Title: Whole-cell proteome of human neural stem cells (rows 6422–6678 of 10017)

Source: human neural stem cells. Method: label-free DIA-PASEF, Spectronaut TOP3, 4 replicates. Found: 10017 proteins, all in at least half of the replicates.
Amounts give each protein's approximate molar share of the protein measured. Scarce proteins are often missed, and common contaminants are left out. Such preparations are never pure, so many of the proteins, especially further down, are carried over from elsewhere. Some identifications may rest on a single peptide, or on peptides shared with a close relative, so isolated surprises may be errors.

ARFRP1 (ADP-ribosylation factor-related protein 1) [Q13795]: 16 ppm, usual location: Golgi; PPP1R9A (Neurabin-1) [Q9ULJ8]: 16 ppm, usual location: cytoplasm and cytoskeleton; FBXO11 (F-box only protein 11) [Q86XK2]: 16 ppm, usual location: nucleus and chromosome; CHM (Rab proteins geranylgeranyltransferase component A 1) [P24386]: 16 ppm, usual location: cytoplasm and cytosol; BICRA (BRD4-interacting chromatin-remodeling complex-associated protein) [Q9NZM4]: 16 ppm, usual location: nucleus; CEP83 (Centrosomal protein of 83 kDa) [Q9Y592]: 16 ppm, usual location: cytoplasm and cytoskeleton; CYB561D2 (Transmembrane reductase CYB561D2) [O14569]: 16 ppm, usual location: endoplasmic reticulum and cytoplasmic vesicle membrane; SHKBP1 (SH3KBP1-binding protein 1) [Q8TBC3]: 16 ppm, usual location: lysosome; SLC1A3 (Excitatory amino acid transporter 1) [P43003]: 16 ppm, usual location: cell membrane; BIRC2 (Baculoviral IAP repeat-containing protein 2) [Q13490]: 16 ppm, usual location: cytoplasm and nucleus; RTN4R (Reticulon-4 receptor) [Q9BZR6]: 16 ppm, usual location: cell membrane and membrane raft; CASKIN1 (Caskin-1) [Q8WXD9]: 16 ppm, usual location: cytoplasm; SCAMP5 (Secretory carrier-associated membrane protein 5) [Q8TAC9]: 16 ppm, detected in 3 of 4, usual location: cell membrane and Golgi; SGO2 (Shugoshin 2) [Q562F6]: 16 ppm, usual location: nucleus and chromosome; SERF1A (Small EDRK-rich factor 1) [O75920]: 16 ppm, usual location: cytoplasm and cytosol; PLCG2 (1-phosphatidylinositol 4,5-bisphosphate phosphodiesterase gamma-2) [P16885]: 16 ppm, usual location: membrane raft; TBC1D22B (TBC1 domain family member 22B) [Q9NU19]: 16 ppm; STOM (Stomatin) [P27105]: 16 ppm, usual location: cell membrane and cytoplasm; HFM1 (Probable ATP-dependent DNA helicase HFM1) [A2PYH4]: 16 ppm, detected in 2 of 4; RHOC (Rho-related GTP-binding protein RhoC) [P08134]: 16 ppm, usual location: cell membrane and cleavage furrow; DNAJB14 (DnaJ homolog subfamily B member 14) [Q8TBM8]: 16 ppm, usual location: endoplasmic reticulum and nucleus; RIPK2 (Receptor-interacting serine/threonine-protein kinase 2) [O43353]: 16 ppm, usual location: cytoplasm and cell membrane; SGPP1 (Sphingosine-1-phosphate phosphatase 1) [Q9BX95]: 16 ppm, usual location: endoplasmic reticulum and cell membrane; RABEP2 (Rab GTPase-binding effector protein 2) [Q9H5N1]: 16 ppm, usual location: cytoplasm and early endosome; MLF1 (Myeloid leukemia factor 1) [P58340]: 16 ppm, usual location: cytoplasm and nucleus; MYCN (N-myc proto-oncogene protein) [P04198]: 16 ppm, usual location: nucleus; SRCIN1 (SRC kinase signaling inhibitor 1) [Q9C0H9]: 16 ppm, usual location: cytoplasm and cytoskeleton; LRSAM1 (E3 ubiquitin-protein ligase LRSAM1) [Q6UWE0]: 16 ppm, usual location: cytoplasm.
ZNF274 (Neurotrophin receptor-interacting factor homolog) [Q96GC6]: 16 ppm, usual location: cytoplasm and nucleus; MAP9 (Microtubule-associated protein 9) [Q49MG5]: 16 ppm, usual location: cytoplasm and cytoskeleton; REL (Proto-oncogene c-Rel) [Q04864]: 16 ppm, usual location: nucleus; NR2C1 (Nuclear receptor subfamily 2 group C member 1) [P13056]: 16 ppm, usual location: nucleus and pml body; BMP7 (Bone morphogenetic protein 7) [P18075]: 16 ppm, usual location: secreted; MBD1 (Methyl-CpG-binding domain protein 1) [Q9UIS9]: 16 ppm, usual location: nucleus and chromosome; FHIP1B (FHF complex subunit HOOK-interacting protein 1B) [Q8N612]: 16 ppm; NDUFAF1 (Complex I intermediate-associated protein 30, mitochondrial) [Q9Y375]: 16 ppm, usual location: mitochondrion; GYG2 (Glycogenin-2) [O15488]: 16 ppm, usual location: cytoplasm and nucleus; TTC21B (Tetratricopeptide repeat protein 21B) [Q7Z4L5]: 16 ppm, usual location: cytoplasm and cytoskeleton; HJURP (Holliday junction recognition protein) [Q8NCD3]: 16 ppm, usual location: nucleus and nucleolus; NFATC2IP (NFATC2-interacting protein) [Q8NCF5]: 16 ppm, usual location: nucleus and cytoplasm; ESCO1 (N-acetyltransferase ESCO1) [Q5FWF5]: 16 ppm, usual location: nucleus and chromosome; NAA40 (N-alpha-acetyltransferase 40) [Q86UY6]: 16 ppm, usual location: cytoplasm and nucleus; RNF138 (E3 ubiquitin-protein ligase RNF138) [Q8WVD3]: 16 ppm, usual location: chromosome; ZNRD2 (Protein ZNRD2) [O60232]: 16 ppm, usual location: cytoplasm; TMEM94 (Transmembrane protein 94) [Q12767]: 16 ppm, usual location: endoplasmic reticulum; TTC7A (Tetratricopeptide repeat protein 7A) [Q9ULT0]: 16 ppm, usual location: cytoplasm and cell membrane; TENM4 (Teneurin-4) [Q6N022]: 16 ppm, usual location: cell membrane and cell projection; CTIF (CBP80/20-dependent translation initiation factor) [O43310]: 16 ppm, usual location: cytoplasm and perinuclear region; NPRL3 (GATOR1 complex protein NPRL3) [Q12980]: 16 ppm, usual location: lysosome; NFATC3 (Nuclear factor of activated T-cells, cytoplasmic 3) [Q12968]: 16 ppm, usual location: cytoplasm and nucleus; NFYA (Nuclear transcription factor Y subunit alpha) [P23511]: 16 ppm, usual location: nucleus; FYN (Tyrosine-protein kinase Fyn) [P06241]: 16 ppm, usual location: cytoplasm and nucleus; ENTPD6 (Ectonucleoside triphosphate diphosphohydrolase 6) [O75354]: 16 ppm, usual location: Golgi and secreted; KAT5 (Histone acetyltransferase KAT5) [Q92993]: 16 ppm, usual location: nucleus and chromosome; ZNF292 (Zinc finger protein 292) [O60281]: 16 ppm, usual location: nucleus; S1PR2 (Sphingosine 1-phosphate receptor 2) [O95136]: 16 ppm, usual location: cell membrane.
GNG8 (Guanine nucleotide-binding protein G(I)/G(S)/G(O) subunit gamma-8) [Q9UK08]: 16 ppm, usual location: cell membrane; SLC26A11 (Sodium-independent sulfate anion transporter) [Q86WA9]: 16 ppm, usual location: cell membrane and lysosome; THAP3 (THAP domain-containing protein 3) [Q8WTV1]: 16 ppm; ANKRD13A (Ankyrin repeat domain-containing protein 13A) [Q8IZ07]: 16 ppm, usual location: cell membrane and late endosome; CDK16 (Cyclin-dependent kinase 16) [Q00536]: 16 ppm, usual location: cytoplasm and cytoplasmic vesicle; BCL7A (B-cell CLL/lymphoma 7 protein family member A) [Q4VC05]: 16 ppm; SLC39A11 (Zinc transporter ZIP11) [Q8N1S5]: 16 ppm, usual location: cell membrane and nucleus; TRIM65 (E3 ubiquitin-protein ligase TRIM65) [Q6PJ69]: 16 ppm, usual location: cytoplasm; SLAIN1 (SLAIN motif-containing protein 1) [Q8ND83]: 16 ppm, usual location: cytoplasm and cytoskeleton; PIEZO1 (Piezo-type mechanosensitive ion channel component 1) [Q92508]: 15 ppm, usual location: endoplasmic reticulum and cell membrane; CEP120 (Centrosomal protein of 120 kDa) [Q8N960]: 15 ppm, usual location: cytoplasm and cytoskeleton; CTSL (Procathepsin L) [P07711]: 15 ppm, usual location: lysosome and apical cell membrane; GRAMD4 (GRAM domain-containing protein 4) [Q6IC98]: 15 ppm, usual location: mitochondrion and endoplasmic reticulum; TTC7B (Tetratricopeptide repeat protein 7B) [Q86TV6]: 15 ppm, usual location: cytoplasm and cytosol; BCAR1 (Breast cancer anti-estrogen resistance protein 1) [P56945]: 15 ppm, usual location: cell junction and focal adhesion; COX6B1 (Cytochrome c oxidase subunit 6B1) [P14854]: 15 ppm, usual location: mitochondrion; DNMT3B (DNA (cytosine-5)-methyltransferase 3B) [Q9UBC3]: 15 ppm, usual location: nucleus; SIPA1L2 (Signal-induced proliferation-associated 1-like protein 2) [Q9P2F8]: 15 ppm; TSPYL4 (Testis-specific Y-encoded-like protein 4) [Q9UJ04]: 15 ppm; MRNIP (MRN complex-interacting protein) [Q6NTE8]: 15 ppm, usual location: nucleus and nucleoplasm; ERCC5 (DNA excision repair protein ERCC-5) [P28715]: 15 ppm, usual location: nucleus and chromosome; SLC35A2 (UDP-galactose translocator) [P78381]: 15 ppm, usual location: endoplasmic reticulum and Golgi; CTDNEP1 (CTD nuclear envelope phosphatase 1) [O95476]: 15 ppm, usual location: endoplasmic reticulum and nucleus; RBM7 (RNA-binding protein 7) [Q9Y580]: 15 ppm, usual location: nucleus and nucleoplasm; RAB27A (Ras-related protein Rab-27A) [P51159]: 15 ppm, usual location: membrane and melanosome; ATAD2 (ATPase family AAA domain-containing protein 2) [Q6PL18]: 15 ppm, usual location: nucleus; TMEM147 (BOS complex subunit TMEM147) [Q9BVK8]: 15 ppm, usual location: endoplasmic reticulum and nucleus; AMPD1 (AMP deaminase 1) [P23109]: 15 ppm, detected in 2 of 4.
EOGT (EGF domain-specific O-linked N-acetylglucosamine transferase) [Q5NDL2]: 15 ppm, usual location: endoplasmic reticulum; NATD1 (Protein NATD1) [Q8N6N6]: 15 ppm; NOCT (Nocturnin) [Q9UK39]: 15 ppm, usual location: cytoplasm and nucleus; FANCF (Fanconi anemia group F protein) [Q9NPI8]: 15 ppm, usual location: nucleus; UTP11 (Probable U3 small nucleolar RNA-associated protein 11) [Q9Y3A2]: 15 ppm, usual location: nucleus and nucleolus; GATAD1 (GATA zinc finger domain-containing protein 1) [Q8WUU5]: 15 ppm, usual location: nucleus; TRIM36 (E3 ubiquitin-protein ligase TRIM36) [Q9NQ86]: 15 ppm, usual location: cytoplasm and cytoplasmic vesicle; MARVELD1 (MARVEL domain-containing protein 1) [Q9BSK0]: 15 ppm, usual location: cell membrane and cytoplasm; TERF1 (Telomeric repeat-binding factor 1) [P54274]: 15 ppm, usual location: nucleus and cytoplasm; LRRC4 (Leucine-rich repeat-containing protein 4) [Q9HBW1]: 15 ppm, usual location: membrane and postsynaptic cell membrane; RBMS2 (RNA-binding motif, single-stranded-interacting protein 2) [Q15434]: 15 ppm, usual location: nucleus; BIN3 (Bridging integrator 3) [Q9NQY0]: 15 ppm, usual location: cytoplasm and cytoskeleton; NLGN2 (Neuroligin-2) [Q8NFZ4]: 15 ppm, usual location: cell membrane and postsynaptic cell membrane; DUS1L (tRNA-dihydrouridine(16/17) synthase [NAD(P)(+)]-like) [Q6P1R4]: 15 ppm, usual location: cytoplasm and nucleus; UNK (RING finger protein unkempt homolog) [Q9C0B0]: 15 ppm, usual location: cytoplasm; MYBL2 (Myb-related protein B) [P10244]: 15 ppm, usual location: nucleus; ENOSF1 (Mitochondrial enolase superfamily member 1) [Q7L5Y1]: 15 ppm, usual location: mitochondrion; BRWD3 (Bromodomain and WD repeat-containing protein 3) [Q6RI45]: 15 ppm, detected in 3 of 4; MPPED1 (Metallophosphoesterase domain-containing protein 1) [O15442]: 15 ppm; SKI (Ski oncogene) [P12755]: 15 ppm, usual location: nucleus; STK25 (Serine/threonine-protein kinase 25) [O00506]: 15 ppm, usual location: cytoplasm and Golgi; NFKBIE (NF-kappa-B inhibitor epsilon) [O00221]: 15 ppm, usual location: cytoplasm; BBS4 (BBSome complex member BBS4) [Q96RK4]: 15 ppm, usual location: cytoplasm and cytoskeleton; FZD1 (Frizzled-1) [Q9UP38]: 15 ppm, usual location: cell membrane; LIPT2 (Octanoyl-[acyl-carrier-protein]:protein N-octanoyltransferase LIPT2, mitochondrial) [A6NK58]: 15 ppm, usual location: mitochondrion; TOR1B (Torsin-1B) [O14657]: 15 ppm, usual location: endoplasmic reticulum and nucleus; GAB1 (GRB2-associated-binding protein 1) [Q13480]: 15 ppm; RBM45 (RNA-binding protein 45) [Q8IUH3]: 15 ppm, usual location: cytoplasm and nucleus.
RBFOX2 (RNA binding protein fox-1 homolog 2) [O43251]: 15 ppm, usual location: nucleus and cytoplasm; CDAN1 (Codanin-1) [Q8IWY9]: 15 ppm, usual location: cytoplasm and nucleus; ZNF330 (Zinc finger protein 330) [Q9Y3S2]: 15 ppm, usual location: nucleus and nucleolus; EPC1 (Enhancer of polycomb homolog 1) [Q9H2F5]: 15 ppm, usual location: nucleus and cytoplasm; USP25 (Ubiquitin carboxyl-terminal hydrolase 25) [Q9UHP3]: 15 ppm, usual location: cytoplasm and nucleus; RPUSD3 (Mitochondrial mRNA pseudouridine synthase RPUSD3) [Q6P087]: 15 ppm, usual location: mitochondrion; ACTR6 (Actin-related protein 6) [Q9GZN1]: 15 ppm, usual location: cytoplasm and cytoskeleton; DPH7 (Diphthine methyltransferase) [Q9BTV6]: 15 ppm; TWSG1 (Twisted gastrulation protein homolog 1) [Q9GZX9]: 15 ppm, usual location: secreted; DNAH5 (Dynein axonemal heavy chain 5) [Q8TE73]: 15 ppm, usual location: cytoplasm and cytoskeleton; DFFB (DNA fragmentation factor subunit beta) [O76075]: 15 ppm, usual location: cytoplasm and nucleus; MT-CO3 (Cytochrome c oxidase subunit 3) [P00414]: 15 ppm, usual location: mitochondrion; WNK2 (Serine/threonine-protein kinase WNK2) [Q9Y3S1]: 15 ppm, usual location: cytoplasm and cell membrane; CHCHD7 (Coiled-coil-helix-coiled-coil-helix domain-containing protein 7) [Q9BUK0]: 15 ppm, usual location: mitochondrion; TSPAN9 (Tetraspanin-9) [O75954]: 15 ppm, usual location: membrane; TUSC2 (Tumor suppressor candidate 2) [O75896]: 15 ppm; RAB29 (Ras-related protein Rab-7L1) [O14966]: 15 ppm, usual location: cell membrane and cytoplasm; FHOD3 (FH1/FH2 domain-containing protein 3) [Q2V2M9]: 15 ppm, usual location: cytoplasm and cytoskeleton; PARP16 (Protein mono-ADP-ribosyltransferase PARP16) [Q8N5Y8]: 15 ppm, usual location: endoplasmic reticulum; AFF4 (AF4/FMR2 family member 4) [Q9UHB7]: 15 ppm, usual location: nucleus and chromosome; MPHOSPH8 (M-phase phosphoprotein 8) [Q99549]: 15 ppm, usual location: nucleus and chromosome; DHRS4 (Dehydrogenase/reductase SDR family member 4) [Q9BTZ2]: 15 ppm, usual location: peroxisome and nucleus; UBR3 (E3 ubiquitin-protein ligase UBR3) [Q6ZT12]: 15 ppm, usual location: membrane; STK32C (Serine/threonine-protein kinase 32C) [Q86UX6]: 15 ppm; PAN3 (PAN2-PAN3 deadenylation complex subunit PAN3) [Q58A45]: 15 ppm, usual location: cytoplasm and p-body; LPCAT2 (Lysophosphatidylcholine acyltransferase 2) [Q7L5N7]: 15 ppm, usual location: endoplasmic reticulum and Golgi; INPP5F (Phosphatidylinositide phosphatase SAC2) [Q9Y2H2]: 15 ppm, usual location: membrane and clathrin-coated pit; PUS10 (tRNA pseudouridine synthase Pus10) [Q3MIT2]: 15 ppm, usual location: nucleus and cytoplasm.
DACH2 (Dachshund homolog 2) [Q96NX9]: 15 ppm, usual location: nucleus; INCENP (Inner centromere protein) [Q9NQS7]: 15 ppm, usual location: nucleus and chromosome; SIRT2 (NAD-dependent protein deacetylase sirtuin-2) [Q8IXJ6]: 15 ppm, usual location: nucleus and cytoplasm; ERCC1 (DNA excision repair protein ERCC-1) [P07992]: 15 ppm, usual location: nucleus and cytoplasm; RAB3IP (Rab-3A-interacting protein) [Q96QF0]: 15 ppm, usual location: cytoplasm and nucleus; ARFIP2 (Arfaptin-2) [P53365]: 15 ppm, usual location: Golgi; CBFA2T2 (Protein CBFA2T2) [O43439]: 15 ppm, usual location: nucleus; TRAPPC1 (Trafficking protein particle complex subunit 1) [Q9Y5R8]: 15 ppm, usual location: Golgi and endoplasmic reticulum; MTBP (Mdm2-binding protein) [Q96DY7]: 15 ppm; LPGAT1 (Acyl-CoA:lysophosphatidylglycerol acyltransferase 1) [Q92604]: 15 ppm, usual location: endoplasmic reticulum; ZNF85 (Zinc finger protein 85) [Q03923]: 15 ppm, usual location: nucleus; MAFF (Transcription factor MafF) [Q9ULX9]: 15 ppm, usual location: nucleus; TRMT13 (tRNA:m(4)X modification enzyme TRM13 homolog) [Q9NUP7]: 15 ppm; TAF1C (TATA box-binding protein-associated factor RNA polymerase I subunit C) [Q15572]: 15 ppm, usual location: nucleus and nucleolus; FBLL1 (RNA 2'-O-methyltransferase FBLL1) [A6NHQ2]: 15 ppm, detected in 3 of 4, usual location: nucleus and nucleolus; ZKSCAN2 (Zinc finger protein with KRAB and SCAN domains 2) [Q63HK3]: 15 ppm, usual location: nucleus; MAP6 (Microtubule-associated protein 6) [Q96JE9]: 15 ppm, usual location: cytoplasm and cytoskeleton; WNT5A (Protein Wnt-5a) [P41221]: 15 ppm, usual location: secreted and extracellular space; CPE (Carboxypeptidase E) [P16870]: 15 ppm, usual location: cytoplasmic vesicle and secretory vesicle; OSTF1 (Osteoclast-stimulating factor 1) [Q92882]: 15 ppm, usual location: cytoplasm; NDUFB2 (NADH dehydrogenase [ubiquinone] 1 beta subcomplex subunit 2, mitochondrial) [O95178]: 15 ppm, usual location: mitochondrion; TGFBRAP1 (Transforming growth factor-beta receptor-associated protein 1) [Q8WUH2]: 15 ppm, usual location: cytoplasm and early endosome; SERPINE2 (Glia-derived nexin) [P07093]: 15 ppm, usual location: secreted and extracellular space; HEXIM2 (Protein HEXIM2) [Q96MH2]: 15 ppm, usual location: nucleus; ELAPOR2 (Endosome/lysosome-associated apoptosis and autophagy regulator family member 2) [A8MWY0]: 15 ppm, usual location: cell membrane; ARHGEF11 (Rho guanine nucleotide exchange factor 11) [O15085]: 15 ppm, usual location: cytoplasm and membrane; CUTC (Copper homeostasis protein cutC homolog) [Q9NTM9]: 15 ppm, usual location: cytoplasm and nucleus; MKRN1 (E3 ubiquitin-protein ligase makorin-1) [Q9UHC7]: 15 ppm.
ACD (Adrenocortical dysplasia protein homolog) [Q96AP0]: 15 ppm, usual location: nucleus and chromosome; GAB2 (GRB2-associated-binding protein 2) [Q9UQC2]: 15 ppm, usual location: cytoplasm and cell membrane; PTS (6-pyruvoyl tetrahydrobiopterin synthase) [Q03393]: 15 ppm; SLC20A2 (Sodium-dependent phosphate transporter 2) [Q08357]: 15 ppm, usual location: cell membrane and apical cell membrane; ZNF432 (Zinc finger protein 432) [O94892]: 15 ppm, usual location: nucleus; ARLN (Sarcoplasmic/endoplasmic reticulum calcium ATPase regulator ARLN) [Q8WVX3]: 15 ppm, usual location: endoplasmic reticulum; TSC22D2 (TSC22 domain family protein 2) [O75157]: 15 ppm; GTPBP2 (GTP-binding protein 2) [Q9BX10]: 15 ppm; ZDHHC15 (Palmitoyltransferase ZDHHC15) [Q96MV8]: 15 ppm, usual location: Golgi and postsynaptic density; SLC2A12 (Solute carrier family 2, facilitated glucose transporter member 12) [Q8TD20]: 15 ppm, usual location: cell membrane and endomembrane system; ANKRD11 (Ankyrin repeat domain-containing protein 11) [Q6UB99]: 15 ppm, usual location: nucleus; BDP1 (Transcription factor TFIIIB component B'' homolog) [A6H8Y1]: 15 ppm, usual location: nucleus; CXorf38 (Uncharacterized protein CXorf38) [Q8TB03]: 15 ppm; GLRX (Glutaredoxin-1) [P35754]: 15 ppm, usual location: cytoplasm; HOOK2 (Protein Hook homolog 2) [Q96ED9]: 15 ppm, usual location: cytoplasm and cytoskeleton; ARFGEF2 (Brefeldin A-inhibited guanine nucleotide-exchange protein 2) [Q9Y6D5]: 15 ppm, usual location: cytoplasm and membrane; TEAD3 (Transcriptional enhancer factor TEF-5) [Q99594]: 15 ppm, usual location: nucleus; ATAD5 (ATPase family AAA domain-containing protein 5) [Q96QE3]: 15 ppm, usual location: nucleus; CNNM2 (Metal transporter CNNM2) [Q9H8M5]: 15 ppm, usual location: cell membrane; RNF130 (E3 ubiquitin-protein ligase RNF130) [Q86XS8]: 15 ppm, usual location: membrane and cytoplasm; ADCY6 (Adenylate cyclase type 6) [O43306]: 15 ppm, usual location: cell membrane and cell projection; CNIH2 (Protein cornichon homolog 2) [Q6PI25]: 15 ppm, detected in 3 of 4, usual location: endoplasmic reticulum and postsynaptic cell membrane; TCTN1 (Tectonic-1) [Q2MV58]: 15 ppm, usual location: cytoplasm and cytoskeleton; KIF3B (Kinesin-like protein KIF3B) [O15066]: 15 ppm, usual location: cytoplasm and cytoskeleton; ACADS (Short-chain specific acyl-CoA dehydrogenase, mitochondrial) [P16219]: 15 ppm, usual location: mitochondrion; C1orf50 (Uncharacterized protein C1orf50) [Q9BV19]: 15 ppm; CLCN3 (H(+)/Cl(-) exchange transporter 3) [P51790]: 15 ppm, usual location: early endosome membrane and late endosome membrane; CTSF (Cathepsin F) [Q9UBX1]: 15 ppm, usual location: lysosome.
PEAK1 (Inactive tyrosine-protein kinase PEAK1) [Q9H792]: 15 ppm, usual location: cytoplasm and cytoskeleton; TRAPPC10 (Trafficking protein particle complex subunit 10) [P48553]: 15 ppm, usual location: Golgi; SDSL (Serine dehydratase-like) [Q96GA7]: 15 ppm; CENPK (Centromere protein K) [Q9BS16]: 15 ppm, usual location: nucleus and chromosome; DLL1 (Delta-like protein 1) [O00548]: 15 ppm, usual location: apical cell membrane and cell junction; REEP2 (Receptor expression-enhancing protein 2) [Q9BRK0]: 15 ppm, usual location: membrane; GMIP (GEM-interacting protein) [Q9P107]: 15 ppm; BRD1 (Bromodomain-containing protein 1) [O95696]: 15 ppm, usual location: nucleus and chromosome; RBM4B (RNA-binding protein 4B) [Q9BQ04]: 15 ppm, usual location: nucleus and nucleolus; PSMB11 (Proteasome subunit beta type-11) [A5LHX3]: 15 ppm, usual location: cytoplasm and nucleus; BAG4 (BAG family molecular chaperone regulator 4) [O95429]: 15 ppm, usual location: cytoplasm; SLC5A3 (Sodium/myo-inositol cotransporter) [P53794]: 15 ppm, usual location: apical cell membrane and basolateral cell membrane; FAM210A (Protein FAM210A) [Q96ND0]: 15 ppm, usual location: membrane and mitochondrion; RFX5 (DNA-binding protein RFX5) [P48382]: 15 ppm, usual location: nucleus; CENPA (Histone H3-like centromeric protein A) [P49450]: 15 ppm, usual location: nucleus and chromosome; COMMD5 (COMM domain-containing protein 5) [Q9GZQ3]: 15 ppm, usual location: cytoplasm and nucleus; AGA (N(4)-(beta-N-acetylglucosaminyl)-L-asparaginase) [P20933]: 15 ppm, usual location: lysosome; PLD2 (Phospholipase D2) [O14939]: 15 ppm, usual location: cell membrane; PGAP4 (GPI-N-acetylgalactosamine transferase PGAP4) [Q9BRR3]: 15 ppm, usual location: Golgi; SMOC1 (SPARC-related modular calcium-binding protein 1) [Q9H4F8]: 15 ppm, usual location: secreted and extracellular space; ATF7 (Cyclic AMP-dependent transcription factor ATF-7) [P17544]: 15 ppm, usual location: nucleus and nucleoplasm; AFG1L (AFG1-like ATPase) [Q8WV93]: 15 ppm, usual location: mitochondrion; CHKA (Choline kinase alpha) [P35790]: 15 ppm, usual location: cytoplasm and cytosol; TMEM17 (Transmembrane protein 17) [Q86X19]: 15 ppm, usual location: cell projection and cilium membrane; TSPAN7 (Tetraspanin-7) [P41732]: 15 ppm, usual location: membrane; POLR3E (DNA-directed RNA polymerase III subunit RPC5) [Q9NVU0]: 14 ppm, usual location: nucleus; QNG1 (Queuosine 5'-phosphate N-glycosylase/hydrolase) [Q5T6V5]: 14 ppm, detected in 2 of 4; THADA (tRNA (32-2'-O)-methyltransferase regulator THADA) [Q6YHU6]: 14 ppm.
PARP2 (Poly [ADP-ribose] polymerase 2) [Q9UGN5]: 14 ppm, usual location: nucleus and chromosome; IKZF5 (Zinc finger protein Pegasus) [Q9H5V7]: 14 ppm, usual location: nucleus; LRRC8D (Volume-regulated anion channel subunit LRRC8D) [Q7L1W4]: 14 ppm, usual location: cell membrane and endoplasmic reticulum; POU3F3 (POU domain, class 3, transcription factor 3) [P20264]: 14 ppm, usual location: nucleus; ZNF672 (Zinc finger protein 672) [Q499Z4]: 14 ppm, usual location: nucleus; NAB1 (NGFI-A-binding protein 1) [Q13506]: 14 ppm, usual location: nucleus; CEP70 (Centrosomal protein of 70 kDa) [Q8NHQ1]: 14 ppm, usual location: cytoplasm and cytoskeleton; RASAL2 (Ras GTPase-activating protein nGAP) [Q9UJF2]: 14 ppm; UBE2J1 (Ubiquitin-conjugating enzyme E2 J1) [Q9Y385]: 14 ppm, usual location: endoplasmic reticulum; ELOF1 (Transcription elongation factor 1 homolog) [P60002]: 14 ppm, usual location: nucleus and chromosome; DET1 (DET1 homolog) [Q7L5Y6]: 14 ppm, usual location: nucleus; ETV3 (ETS translocation variant 3) [P41162]: 14 ppm, usual location: nucleus; GRIA1 (Glutamate receptor 1) [P42261]: 14 ppm, usual location: cell membrane and endoplasmic reticulum; SCNM1 (Sodium channel modifier 1) [Q9BWG6]: 14 ppm, usual location: nucleus and nucleoplasm; GPRC5B (G-protein coupled receptor family C group 5 member B) [Q9NZH0]: 14 ppm, usual location: cell membrane and cytoplasmic vesicle membrane; NFKB2 (Nuclear factor NF-kappa-B p100 subunit) [Q00653]: 14 ppm, usual location: nucleus and cytoplasm; SLC30A5 (Proton-coupled zinc antiporter SLC30A5) [Q8TAD4]: 14 ppm, usual location: Golgi and cytoplasmic vesicle; MNT (Max-binding protein MNT) [Q99583]: 14 ppm, usual location: nucleus; TMEM232 (Transmembrane protein 232) [C9JQI7]: 14 ppm, detected in 2 of 4, usual location: membrane; TMLHE (Trimethyllysine dioxygenase, mitochondrial) [Q9NVH6]: 14 ppm, usual location: mitochondrion; DOCK8 (Dedicator of cytokinesis protein 8) [Q8NF50]: 14 ppm, usual location: cytoplasm and cell membrane; AP3M2 (AP-3 complex subunit mu-2) [P53677]: 14 ppm, usual location: Golgi and cytoplasmic vesicle membrane; PPP1R13B (Apoptosis-stimulating of p53 protein 1) [Q96KQ4]: 14 ppm, usual location: cytoplasm and nucleus; SQSTM1 (Sequestosome-1) [Q13501]: 14 ppm, usual location: cytoplasmic vesicle and autophagosome; BTN2A1 (Butyrophilin subfamily 2 member A1) [Q7KYR7]: 14 ppm, usual location: membrane; MFSD8 (Major facilitator superfamily domain-containing protein 8) [Q8NHS3]: 14 ppm, usual location: endosome membrane and lysosome; SENP6 (Sentrin-specific protease 6) [Q9GZR1]: 14 ppm, usual location: nucleus; LOXL3 (Lysyl oxidase homolog 3) [P58215]: 14 ppm, usual location: secreted and extracellular space.
SERINC3 (Serine incorporator 3) [Q13530]: 14 ppm, usual location: cell membrane and Golgi; TMCC1 (Transmembrane and coiled-coil domains protein 1) [O94876]: 14 ppm, usual location: endoplasmic reticulum; OSBPL6 (Oxysterol-binding protein-related protein 6) [Q9BZF3]: 14 ppm, usual location: cytoplasm and cytosol; ZNF385A (Zinc finger protein 385A) [Q96PM9]: 14 ppm, usual location: cytoplasm and nucleus; ALKBH1 (Nucleic acid dioxygenase ALKBH1) [Q13686]: 14 ppm, usual location: nucleus and mitochondrion.